Title: CBS domain-containing protein (MMP1359), Methanococcus maripaludis

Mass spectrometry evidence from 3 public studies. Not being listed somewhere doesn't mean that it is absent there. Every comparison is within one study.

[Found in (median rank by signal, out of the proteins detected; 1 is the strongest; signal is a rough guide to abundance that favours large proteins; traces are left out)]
- cultured cells: no. 320 of 730 (3 studies, 240 to 380)
- cultured cells (Methanococcus maripaludis with Desulfovibrio vulgaris): no. 760 of 3000 (1 study)

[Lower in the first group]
- syntrophic coculture of Methanococcus maripaludis and Desulfovibrio vulgaris; HR2 coculture sample 300 vs ancestral coculture: 2.2x (n=5)
- syntrophic coculture of Methanococcus maripaludis and Desulfovibrio vulgaris; HR2 coculture sample 1000 vs ancestral coculture: 3.1x (n=5)